## Homo sapiens MAGEB16 Melanoma-associated antigen B16

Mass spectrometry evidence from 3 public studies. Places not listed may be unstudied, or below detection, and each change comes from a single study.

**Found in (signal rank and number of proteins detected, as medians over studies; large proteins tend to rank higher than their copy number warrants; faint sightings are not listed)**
• C-33 A cells  #400 of 1400 (1 study)
• placental villi  #900 of 3200 (1 study)
• placental villi (Homo sapiens with Zika virus)  #1300 of 3200 (1 study)

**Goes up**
• imatinib-resistant ImR vs parental K562, both drug-free, in human K562 chronic myeloid leukemia cells and their imatinib-resistant derivative ImR: 3.5x (n=4)